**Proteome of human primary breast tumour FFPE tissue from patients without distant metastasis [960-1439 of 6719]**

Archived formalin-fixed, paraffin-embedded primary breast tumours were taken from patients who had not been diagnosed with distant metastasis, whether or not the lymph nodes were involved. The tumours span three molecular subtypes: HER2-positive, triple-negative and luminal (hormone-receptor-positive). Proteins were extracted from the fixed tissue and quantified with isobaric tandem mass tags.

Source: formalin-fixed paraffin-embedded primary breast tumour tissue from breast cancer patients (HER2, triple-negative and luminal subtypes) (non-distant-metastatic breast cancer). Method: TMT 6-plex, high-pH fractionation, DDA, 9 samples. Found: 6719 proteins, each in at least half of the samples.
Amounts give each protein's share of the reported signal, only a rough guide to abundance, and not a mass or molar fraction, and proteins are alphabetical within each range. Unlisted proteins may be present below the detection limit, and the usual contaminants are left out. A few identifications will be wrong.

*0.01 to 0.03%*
AACS (Acetoacetyl-CoA synthetase)
ABCF3 (ATP-binding cassette sub-family F member 3)
ABHD11 (sn-1-specific diacylglycerol lipase ABHD11)
ABHD16A (Phosphatidylserine lipase ABHD16A)
ACAD9 (Complex I assembly factor ACAD9, mitochondrial)
ACADSB (Short/branched chain specific acyl-CoA dehydrogenase, mitochondrial)
ACOT1 (Acyl-coenzyme A thioesterase 1)
ACOT9 (Acyl-coenzyme A thioesterase 9, mitochondrial)
ACOX3 (Peroxisomal acyl-coenzyme A oxidase 3)
ACY1 (Aminoacylase-1)
ADSS2 (Adenylosuccinate synthetase isozyme 2)
AGRN (Agrin)
AHSA1 (Activator of 90 kDa heat shock protein ATPase homolog 1)
AIMP1 (Aminoacyl tRNA synthase complex-interacting multifunctional protein 1)
AKAP12 (A-kinase anchor protein 12)
AKR7A3 (Aldo-keto reductase family 7 member A3)
ALAD (Delta-aminolevulinic acid dehydratase)
ALDOC (Fructose-bisphosphate aldolase C)
AMPD2 (AMP deaminase 2)
ANP32B (Acidic leucine-rich nuclear phosphoprotein 32 family member B)
AOC3 (Amine oxidase [copper-containing] 3)
AP1B1 (AP-1 complex subunit beta-1)
AP2A2 (AP-2 complex subunit alpha-2)
AP3D1 (AP-3 complex subunit delta-1)
APOA2 (Apolipoprotein A-II)
ARF5 (ADP-ribosylation factor 5)
ARFGAP2 (ADP-ribosylation factor GTPase-activating protein 2)
ARFGEF1 (Brefeldin A-inhibited guanine nucleotide-exchange protein 1)
ARGLU1 (Arginine and glutamate-rich protein 1)
ARHGEF2 (Rho guanine nucleotide exchange factor 2)
ARL8B (ADP-ribosylation factor-like protein 8B)
ARPC1A (Actin-related protein 2/3 complex subunit 1A)
ASCC3 (Activating signal cointegrator 1 complex subunit 3)
ASL (Argininosuccinate lyase)
ASPN (Asporin)
ATP2B4 (Plasma membrane calcium-transporting ATPase 4)
ATP5F1D (ATP synthase F(1) complex subunit delta, mitochondrial)
ATP5IF1 (ATPase inhibitor, mitochondrial)
ATP5ME (ATP synthase F(0) complex subunit e, mitochondrial)
ATP5MG (ATP synthase F(0) complex subunit g, mitochondrial)
ATP5PB (ATP synthase peripheral stalk subunit b, mitochondrial)
ATP6V0D1 (V-type proton ATPase subunit d 1)
ATP6V1C1 (V-type proton ATPase subunit C 1)
ATXN2L (Ataxin-2-like protein)
B2M (Beta-2-microglobulin form pI 5.3)
BAG6 (Large proline-rich protein BAG6)
BCL2L2 (Bcl-2-like protein 2)
BCLAF1 (Bcl-2-associated transcription factor 1)
BPNT1 (3'(2'),5'-bisphosphate nucleotidase 1)
BUB3 (Mitotic checkpoint protein BUB3)
BZW2 (eIF5-mimic protein 1)
CA2 (Carbonic anhydrase 2)
CALU (Calumenin)
CAPS (Calcyphosin)
CARS1 (Cysteine--tRNA ligase, cytoplasmic)
CASK (Peripheral plasma membrane protein CASK)
CAST (Calpastatin)
CBX3 (Chromobox protein homolog 3)
CC2D1A (Coiled-coil and C2 domain-containing protein 1A)
CCAR1 (Cell division cycle and apoptosis regulator protein 1)
CCDC47 (PAT complex subunit CCDC47)
CCDC6 (Coiled-coil domain-containing protein 6)
CD44 (CD44 antigen)
CDC37 (Hsp90 co-chaperone Cdc37)
CDC42 (Cell division control protein 42 homolog)
CDK5RAP3 (CDK5 regulatory subunit-associated protein 3)
CIRBP (Cold-inducible RNA-binding protein)
CKAP5 (Cytoskeleton-associated protein 5)
CLINT1 (Clathrin interactor 1)
CLTB (Clathrin light chain B)
CMBL (Carboxymethylenebutenolidase homolog)
CMPK1 (UMP-CMP kinase)
CNN2 (Calponin)
COMT (Catechol O-methyltransferase)
CORO1C (Coronin-1C)
CORO7 (Coronin-7)
COX5B (Cytochrome c oxidase subunit 5B, mitochondrial)
COX6B1 (Cytochrome c oxidase subunit 6B1)
COX6C (Cytochrome c oxidase subunit 6C)
CPD (Carboxypeptidase D)
CPNE1 (Copine-1)
CPSF6 (Cleavage and polyadenylation specificity factor subunit 6)
CPSF7 (Cleavage and polyadenylation specificity factor subunit 7)
CPT1A (Carnitine O-palmitoyltransferase 1, liver isoform)
CRIP2 (Cysteine-rich protein 2)
CRYBG1 (Beta/gamma crystallin domain-containing protein 1)
CSK (Tyrosine-protein kinase CSK)
CSRP1 (Cysteine and glycine-rich protein 1)
CSTB (Cystatin-B)
CTBP2 (C-terminal-binding protein 2)
CTSG (Cathepsin G)
CTSZ (Cathepsin Z)
CUL2 (Cullin-2)
CUL3 (Cullin-3)
CUL5 (Cullin-5)
CYCS (Cytochrome c)
DBN1 (Drebrin)
DCTPP1 (dCTP pyrophosphatase 1)
DDX19A (ATP-dependent RNA helicase DDX19A)
DDX23 (Probable ATP-dependent RNA helicase DDX23)
DDX6 (Probable ATP-dependent RNA helicase DDX6)
DECR2 (Peroxisomal 2,4-dienoyl-CoA reductase [(3E)-enoyl-CoA-producing])
DERA (Deoxyribose-phosphate aldolase)
DHRS7 (Dehydrogenase/reductase SDR family member 7)
DHX29 (ATP-dependent RNA helicase DHX29)
DIAPH1 (Protein diaphanous homolog 1)
DLAT (Dihydrolipoyllysine-residue acetyltransferase component of pyruvate dehydrogenase complex, mitochondrial)
DNAJC11 (DnaJ homolog subfamily C member 11)
DNAJC8 (DnaJ homolog subfamily C member 8)
DOCK2 (Dedicator of cytokinesis protein 2)
DOP1B (Protein DOP1B)
DPM1 (Dolichol-phosphate mannosyltransferase subunit 1)
DPP7 (Dipeptidyl peptidase 2)
DPT (Dermatopontin)
DSTN (Destrin)
DYNC1I2 (Cytoplasmic dynein 1 intermediate chain 2)
EDC4 (Enhancer of mRNA-decapping protein 4)
EEA1 (Early endosome antigen 1)
EFEMP1 (EGF-containing fibulin-like extracellular matrix protein 1)
EFHD2 (EF-hand domain-containing protein D2)
EIF2AK2 (Interferon-induced, double-stranded RNA-activated protein kinase)
EIF2S2 (Eukaryotic translation initiation factor 2 subunit 2)
EIF2S3 (Eukaryotic translation initiation factor 2 subunit 3)
EIF3I (Eukaryotic translation initiation factor 3 subunit I)
EIF5 (Eukaryotic translation initiation factor 5)
EIF5B (Eukaryotic translation initiation factor 5B)
ELMO1 (Engulfment and cell motility protein 1)
ELOB (Elongin-B)
EMD (Emerin)
EML2 (Echinoderm microtubule-associated protein-like 2)
EPS8L2 (Epidermal growth factor receptor kinase substrate 8-like protein 2)
EPX (Eosinophil peroxidase)
ERGIC1 (Endoplasmic reticulum-Golgi intermediate compartment protein 1)
ESRP1 (Epithelial splicing regulatory protein 1)
ETF1 (Eukaryotic peptide chain release factor subunit 1)
EVL (Ena/VASP-like protein)
EXOC4 (Exocyst complex component 4)
F8W031 (DUF3456 domain-containing protein)
FABP4 (Fatty acid-binding protein, adipocyte)
FAH (Fumarylacetoacetase)
FAP (Prolyl endopeptidase FAP)
FARSA (Phenylalanine--tRNA ligase alpha subunit)
FDPS (Farnesyl pyrophosphate synthase)
FDXR (NADPH:adrenodoxin oxidoreductase, mitochondrial)
FIS1 (Mitochondrial fission 1 protein)
FKBP10 (Peptidyl-prolyl cis-trans isomerase FKBP10)
FLII (Protein flightless-1 homolog)
FLNC (Filamin-C)
FLOT1 (Flotillin-1)
FMNL1 (Formin-like protein 1)
FTH1 (Ferritin heavy chain)
G3BP2 (Ras GTPase-activating protein-binding protein 2)
GAK (Cyclin-G-associated kinase)
GALNT2 (Polypeptide N-acetylgalactosaminyltransferase 2)
GBF1 (Golgi-specific brefeldin A-resistance guanine nucleotide exchange factor 1)
GDI1 (Rab GDP dissociation inhibitor alpha)
GFM1 (Elongation factor G, mitochondrial)
GFUS (GDP-L-fucose synthase)
GGCT (Gamma-glutamylcyclotransferase)
GGT1 (Glutathione hydrolase 1 proenzyme)
GGT5 (Glutathione hydrolase 5 proenzyme)
GIMAP4 (GTPase IMAP family member 4)
GLG1 (Golgi apparatus protein 1)
GLO1 (Lactoylglutathione lyase)
GLOD4 (Glyoxalase domain-containing protein 4)
GLUL (Glutamine synthetase)
GMPPA (Mannose-1-phosphate guanylyltransferase regulatory subunit alpha)
GMPS (GMP synthase [glutamine-hydrolyzing])
GNA11 (Guanine nucleotide-binding protein subunit alpha-11)
GNA13 (Guanine nucleotide-binding protein subunit alpha-13)
GNPDA1 (Glucosamine-6-phosphate deaminase 1)
GOLM1 (Golgi membrane protein 1)
GORASP2 (Golgi reassembly-stacking protein 2)
GPD1L (Glycerol-3-phosphate dehydrogenase 1-like protein)
GPX1 (Glutathione peroxidase 1)
GRB7 (Growth factor receptor-bound protein 7)
GSR (Glutathione reductase, mitochondrial)
H0YHG0 (DnaJ homolog subfamily C member 14)
H2BC18 (Histone H2B type 2-F)
H6PD (GDH/6PGL endoplasmic bifunctional protein)
HBD (Hemoglobin subunit delta)
HCLS1 (Hematopoietic lineage cell-specific protein)
HEBP1 (Heme-binding protein 1)
HEBP2 (Heme-binding protein 2)
HGS (Hepatocyte growth factor-regulated tyrosine kinase substrate)
HIBCH (3-hydroxyisobutyryl-CoA hydrolase, mitochondrial)
HINT2 (Adenosine 5'-monophosphoramidase HINT2)
HIP1R (Huntingtin-interacting protein 1-related protein)
HM13 (Signal peptide peptidase)
HMGB2 (High mobility group protein B2)
HMGN4 (High mobility group nucleosome-binding domain-containing protein 4)
HSPA2 (Heat shock-related 70 kDa protein 2)
HTATSF1 (17S U2 SnRNP complex component HTATSF1)
HTT (Huntingtin)
IDE (Insulin-degrading enzyme)
IDH3A (Isocitrate dehydrogenase [NAD] subunit alpha, mitochondrial)
IFIT1 (Antiviral innate immune response effector IFIT1)
IGF2R (Cation-independent mannose-6-phosphate receptor)
IGKV1D-33 (Immunoglobulin kappa variable 1D-33)
IGKV2-28 (Immunoglobulin kappa variable 2-28)
IL16 (Pro-interleukin-16)
IL4I1 (L-amino-acid oxidase)
INF2 (Inverted formin-2)
IPO7 (Importin-7)
ISOC1 (Isochorismatase domain-containing protein 1)
IST1 (IST1 homolog)
ISYNA1 (Inositol-3-phosphate synthase 1)
ITGA6 (Integrin alpha-6)
ITGAV (Integrin alpha-V)
ITGB2 (Integrin beta-2)
ITGB4 (Integrin beta-4)
IVD (Isovaleryl-CoA dehydrogenase, mitochondrial)
JCHAIN (Immunoglobulin J chain)
KNG1 (Kininogen-1)
LAMA5 (Laminin subunit alpha-5)
LAMC1 (Laminin subunit gamma-1)
LAMP1 (Lysosome-associated membrane glycoprotein 1)
LEMD2 (LEM domain-containing protein 2)
LMCD1 (LIM and cysteine-rich domains protein 1)
LRPAP1 (Alpha-2-macroglobulin receptor-associated protein)
LRRC40 (Leucine-rich repeat-containing protein 40)
LSS (Lanosterol synthase)
MACROH2A2 (Core histone macro-H2A.2)
MAGT1 (Magnesium transporter protein 1)
MAP1B (Microtubule-associated protein 1B)
MAPKAPK2 (MAP kinase-activated protein kinase 2)
MAPRE1 (Microtubule-associated protein RP/EB family member 1)
MCM4 (DNA replication licensing factor MCM4)
MCM5 (DNA replication licensing factor MCM5)
MCM6 (DNA replication licensing factor MCM6)
MFAP4 (Microfibril-associated glycoprotein 4)
MIA3 (Transport and Golgi organization protein 1 homolog)
MMUT (Methylmalonyl-CoA mutase, mitochondrial)
MOV10 (Helicase MOV-10)
MPST (3-mercaptopyruvate sulfurtransferase)
MRC2 (C-type mannose receptor 2)
MRI1 (Methylthioribose-1-phosphate isomerase)
MTCH2 (Mitochondrial carrier homolog 2)
MTOR (Serine/threonine-protein kinase mTOR)
MUC1 (Mucin-1)
MYDGF (Myeloid-derived growth factor)
MYO18A (Unconventional myosin-XVIIIa)
MYO1B (Unconventional myosin-Ib)
MYO1F (Unconventional myosin-If)
MZB1 (Marginal zone B- and B1-cell-specific protein)
NAA15 (N-alpha-acetyltransferase 15, NatA auxiliary subunit)
NACA (Nascent polypeptide-associated complex subunit alpha, muscle-specific form)
NAP1L4 (Nucleosome assembly protein 1-like 4)
NASP (Nuclear autoantigenic sperm protein)
NAXE (NAD(P)H-hydrate epimerase)
NCKAP1L (Nck-associated protein 1-like)
NCLN (BOS complex subunit NCLN)
NDUFS2 (NADH dehydrogenase [ubiquinone] iron-sulfur protein 2, mitochondrial)
NDUFS3 (NADH dehydrogenase [ubiquinone] iron-sulfur protein 3, mitochondrial)
NDUFV1 (NADH dehydrogenase [ubiquinone] flavoprotein 1, mitochondrial)
NDUFV2 (NADH dehydrogenase [ubiquinone] flavoprotein 2, mitochondrial)
NEDD8-MDP1 (Protein NEDD8-MDP1)
NHP2L1 (NHP2-like protein 1)
NID2 (Nidogen-2)
NIPSNAP2 (Protein NipSnap homolog 2)
NIT2 (Omega-amidase NIT2)
NMT1 (Glycylpeptide N-tetradecanoyltransferase 1)
NNMT (Nicotinamide N-methyltransferase)
NOMO1 (Nodal modulator 1)
NQO1 (NAD(P)H dehydrogenase [quinone] 1)
NSDHL (Sterol-4-alpha-carboxylate 3-dehydrogenase, decarboxylating)
NUCKS1 (Nuclear ubiquitous casein and cyclin-dependent kinase substrate 1)
NUP155 (Nuclear pore complex protein Nup155)
NUP205 (Nuclear pore complex protein Nup205)
NUP210 (Nuclear pore membrane glycoprotein 210)
OAS2 (2'-5'-oligoadenylate synthase 2)
OLFML3 (Olfactomedin-like protein 3)
OTUB1 (Ubiquitin thioesterase OTUB1)
OXCT1 (Succinyl-CoA:3-ketoacid coenzyme A transferase 1, mitochondrial)
P4HA1 (Prolyl 4-hydroxylase subunit alpha-1)
PABPC4 (Polyadenylate-binding protein 4)
PACSIN2 (Protein kinase C and casein kinase substrate in neurons protein 2)
PAFAH1B3 (Platelet-activating factor acetylhydrolase IB subunit alpha1)
PAK2 (Serine/threonine-protein kinase PAK 2)
PBXIP1 (Pre-B-cell leukemia transcription factor-interacting protein 1)
PCBD1 (Pterin-4-alpha-carbinolamine dehydratase)
PCBP2 (Poly(rC)-binding protein 2)
PCYOX1 (Prenylcysteine oxidase 1)
PDCD5 (Programmed cell death protein 5)
PDCD6 (Programmed cell death protein 6)
PDHB (Pyruvate dehydrogenase E1 component subunit beta, mitochondrial)
PDXK (Pyridoxal kinase)
PEA15 (Astrocytic phosphoprotein PEA-15)
PEDS1-UBE2V1 (HCG2044781)
PFAS (Phosphoribosylformylglycinamidine synthase)
PFDN2 (Prefoldin subunit 2)
PFKM (ATP-dependent 6-phosphofructokinase, muscle type)
PGAM5 (Serine/threonine-protein phosphatase PGAM5, mitochondrial)
PGRMC2 (Membrane-associated progesterone receptor component 2)
PHPT1 (14 kDa phosphohistidine phosphatase)
PICALM (Phosphatidylinositol-binding clathrin assembly protein)
PKP3 (Plakophilin-3)
PLAA (Phospholipase A-2-activating protein)
PLG (Plasminogen)
PLIN4 (Perilipin-4)
PLOD1 (Procollagen-lysine,2-oxoglutarate 5-dioxygenase 1)
PLOD3 (Multifunctional procollagen lysine hydroxylase and glycosyltransferase LH3)
PLXNB2 (Plexin-B2)
PMM2 (Phosphomannomutase 2)
PMPCB (Mitochondrial-processing peptidase subunit beta)
PPCS (Phosphopantothenate--cysteine ligase)
PPIF (Peptidyl-prolyl cis-trans isomerase F, mitochondrial)
PPIL1 (Peptidyl-prolyl cis-trans isomerase-like 1)
PPM1A (Protein phosphatase 1A)
PPM1G (Protein phosphatase 1G)
PPP1CA (Serine/threonine-protein phosphatase PP1-alpha catalytic subunit)
PPP1R12A (Protein phosphatase 1 regulatory subunit 12A)
PPP1R13L (RelA-associated inhibitor)
PPP2CB (Serine/threonine-protein phosphatase 2A catalytic subunit beta isoform)
PPP3CA (Protein phosphatase 3 catalytic subunit alpha)
PPT1 (Palmitoyl-protein thioesterase 1)
PREX1 (Phosphatidylinositol 3,4,5-trisphosphate-dependent Rac exchanger 1 protein)
PRMT1 (Protein arginine N-methyltransferase 1)
PRMT5 (Protein arginine N-methyltransferase 5)
PRPF31 (U4/U6 small nuclear ribonucleoprotein Prp31)
PRRC1 (Protein PRRC1)
PRXL2A (Peroxiredoxin-like 2A)
PSAP (Saposin-D)
PSMB3 (Proteasome subunit beta type-3)
PSMB4 (Proteasome subunit beta type-4)
PSMB6 (Proteasome subunit beta type-6)
PSMB7 (Proteasome subunit beta type-7)
PSMB8 (Proteasome subunit beta type-8)
PSMD12 (26S proteasome non-ATPase regulatory subunit 12)
PSMD6 (26S proteasome non-ATPase regulatory subunit 6)
PSMD8 (26S proteasome non-ATPase regulatory subunit 8)
PTGES2 (Prostaglandin E synthase 2)
PTGFRN (Prostaglandin F2 receptor negative regulator)
PTK7 (Inactive tyrosine-protein kinase 7)
PTMS (Parathymosin)
PTPN1 (Tyrosine-protein phosphatase non-receptor type 1)
PTPN11 (Tyrosine-protein phosphatase non-receptor type 11)
PTPN23 (Tyrosine-protein phosphatase non-receptor type 23)
PTPRC (Receptor-type tyrosine-protein phosphatase C)
PTPRF (Receptor-type tyrosine-protein phosphatase F)
PURA (Transcriptional activator protein Pur-alpha)
PYCR1 (Pyrroline-5-carboxylate reductase 1, mitochondrial)
QNG1 (Queuosine 5'-phosphate N-glycosylase/hydrolase)
RAB18 (Ras-related protein Rab-18)
RAB25 (Ras-related protein Rab-25)
RAB3D (Ras-related protein Rab-3D)
RAB3GAP2 (Rab3 GTPase-activating protein non-catalytic subunit)
RAC1 (Ras-related C3 botulinum toxin substrate 1)
RAD50 (DNA repair protein RAD50)
RANBP1 (Ran-specific GTPase-activating protein)
RANBP2 (E3 SUMO-protein ligase RanBP2)
RBM12 (RNA-binding protein 12)
RBM12B (RNA-binding protein 12B)
RBM25 (RNA-binding protein 25)
RBM8A (RNA-binding protein 8A)
RBMXL1 (RNA binding motif protein, X-linked-like-1)
RCN3 (Reticulocalbin-3)
RECQL (ATP-dependent DNA helicase Q1)
REEP5 (Receptor expression-enhancing protein 5)
RELA (Transcription factor p65)
RHOA (Transforming protein RhoA)
RPL37A (Large ribosomal subunit protein eL43)
RPS15A (Small ribosomal subunit protein uS8)
RPS20 (Small ribosomal subunit protein uS10)
RPS26 (Small ribosomal subunit protein eS26)
RPS27L (40S ribosomal protein S27)
RPS6KA3 (Ribosomal protein S6 kinase alpha-3)
RRAS (Ras-related protein R-Ras)
RSU1 (Ras suppressor protein 1)
RUSF1 (RUS family member 1)
S100A10 (Protein S100-A10)
S100A8 (Protein S100-A8)
SAMM50 (Sorting and assembly machinery component 50 homolog)
SARS2 (Serine--tRNA ligase, mitochondrial)
SBDS (Ribosome maturation protein SBDS)
SCCPDH (Saccharopine dehydrogenase-like oxidoreductase)
SCFD1 (Sec1 family domain-containing protein 1)
SCPEP1 (Retinoid-inducible serine carboxypeptidase)
SCRN1 (Secernin-1)
SEC23B (Protein transport protein Sec23B)
SEC23IP (SEC23-interacting protein)
SEC24D (Protein transport protein Sec24D)
SEPTIN11 (Septin-11)
SERPINB6 (Serpin B6)
SERPING1 (Plasma protease C1 inhibitor)
SF3A3 (Splicing factor 3A subunit 3)
SFXN3 (Sideroflexin-3)
SGPL1 (Sphingosine-1-phosphate lyase 1)
SH3BGRL3 (SH3 domain-binding glutamic acid-rich-like protein 3)
SH3GL1 (Endophilin-A2)
SH3GLB1 (Endophilin-B1)
SH3PXD2B (SH3 and PX domain-containing protein 2B)
SLC25A22 (Mitochondrial glutamate carrier 1)
SLC25A6 (ADP/ATP translocase 3)
SLC3A2 (Amino acid transporter heavy chain SLC3A2)
SLIRP (SRA stem-loop-interacting RNA-binding protein, mitochondrial)
SLK (STE20-like serine/threonine-protein kinase)
SMARCA5 (SWI/SNF-related matrix-associated actin-dependent regulator of chromatin subfamily A member 5)
SMARCC2 (SWI/SNF complex subunit SMARCC2)
SMS (Spermine synthase)
SNRPA1 (U2 small nuclear ribonucleoprotein A')
SNRPB (Small nuclear ribonucleoprotein-associated proteins B and B')
SNRPB2 (U2 small nuclear ribonucleoprotein B'')
SNX1 (Sorting nexin-1)
SNX3 (Sorting nexin-3)
SOD3 (Extracellular superoxide dismutase [Cu-Zn])
SON (Protein SON)
SPR (Sepiapterin reductase)
SPTBN2 (Spectrin beta chain, non-erythrocytic 2)
SRC (Proto-oncogene tyrosine-protein kinase Src)
SRSF2 (Serine/arginine-rich splicing factor 2)
SRSF9 (Serine/arginine-rich splicing factor 9)
SSBP1 (Single-stranded DNA-binding protein, mitochondrial)
SSR1 (Translocon-associated protein subunit alpha)
SSR3 (Translocon-associated protein subunit gamma)
SSR4 (Translocon-associated protein subunit delta)
STAT3 (Signal transducer and activator of transcription 3)
STAT5A (Signal transducer and activator of transcription 5A)
STOML2 (Stomatin-like protein 2, mitochondrial)
STRAP (Serine-threonine kinase receptor-associated protein)
STT3B (Dolichyl-diphosphooligosaccharide--protein glycosyltransferase subunit STT3B)
SUCLG1 (Succinate--CoA ligase [ADP/GDP-forming] subunit alpha, mitochondrial)
SUPT6H (Transcription elongation factor SPT6)
SWAP70 (Switch-associated protein 70)
TAP1 (Antigen peptide transporter 1)
TAP2 (Antigen peptide transporter 2)
TARDBP (TAR DNA-binding protein 43)
TBL2 (Transducin beta-like protein 2)
TCEA1 (Transcription elongation factor A protein 1)
TCERG1 (Transcription elongation regulator 1)
TCOF1 (Treacle protein)
TECR (Very-long-chain enoyl-CoA reductase)
TES (Testin)
THBS2 (Thrombospondin-2)
THOP1 (Thimet oligopeptidase)
THUMPD1 (THUMP domain-containing protein 1)
TIAL1 (Nucleolysin TIAR)
TICAM2 (TIR domain-containing adapter molecule 2)
TIMM44 (Mitochondrial import inner membrane translocase subunit TIM44)
TJP1 (Tight junction protein 1 (Zona occludens 1), isoform CRA_a)
TJP2 (Tight junction protein 2)
TMED3 (Transmembrane emp24 domain-containing protein 3)
TMEM214 (Transmembrane protein 214)
TMOD3 (Tropomodulin-3)
TMSB4X (Thymosin beta-4)
TNPO1 (Transportin-1)
TNS1 (Tensin-1)
TNXB (Tenascin-X)
TOMM40 (Mitochondrial import receptor subunit TOM40 homolog)
TOR1AIP1 (Torsin-1A-interacting protein 1)
TPD52L2 (Tumor protein D54)
TPR (Nucleoprotein TPR)
TRNT1 (CCA tRNA nucleotidyltransferase 1, mitochondrial)
TST (Thiosulfate sulfurtransferase)
TTLL12 (Tubulin--tyrosine ligase-like protein 12)
TUBB6 (Tubulin beta-6 chain)
TWF1 (Twinfilin-1)
TXNL1 (Thioredoxin-like protein 1)
TXNRD1 (Thioredoxin reductase 1, cytoplasmic)
UBA2 (SUMO-activating enzyme subunit 2)
UBA6 (Ubiquitin-like modifier-activating enzyme 6)
UBE2I (SUMO-conjugating enzyme UBC9)
UBE2L3 (Ubiquitin-conjugating enzyme E2 L3)
UBE2M (NEDD8-conjugating enzyme Ubc12)
UFC1 (Ubiquitin-fold modifier-conjugating enzyme 1)
UMPS (Uridine 5'-monophosphate synthase)
UNC45A (Protein unc-45 homolog A)
UQCRQ (Cytochrome b-c1 complex subunit 8)
USP7 (Ubiquitin carboxyl-terminal hydrolase 7)
UTRN (Utrophin)
VDAC3 (Non-selective voltage-gated ion channel VDAC3)
VPS26A (Vacuolar protein sorting-associated protein 26A)
VPS4B (Vacuolar protein sorting-associated protein 4B)
WASF2 (Actin-binding protein WASF2)
WASHC5 (WASH complex subunit 5)
XPNPEP1 (Xaa-Pro aminopeptidase 1)
XPO7 (Exportin-7)
YKT6 (Synaptobrevin homolog YKT6)
YLPM1 (YLP motif-containing protein 1)
YTHDF3 (YTH domain-containing family protein 3)